EMIHUDRAFT_460946 (Amino acid transporter transmembrane domain-containing protein) in Emiliania huxleyi [R1G0S3]

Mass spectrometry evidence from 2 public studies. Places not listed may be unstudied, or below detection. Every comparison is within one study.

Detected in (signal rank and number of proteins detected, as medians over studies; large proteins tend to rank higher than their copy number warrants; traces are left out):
• cultured cells [rank 680 of 2300 (2 studies, 410 to 950)]

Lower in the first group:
• Emiliania huxleyi cultures; 100 nM HHQ vs DMSO control: 3.2× (n=4)
• axenic Emiliania huxleyi CCMP2090 cultures; 100 ng/ml HHQ vs DMSO vehicle control: 4× (n=4)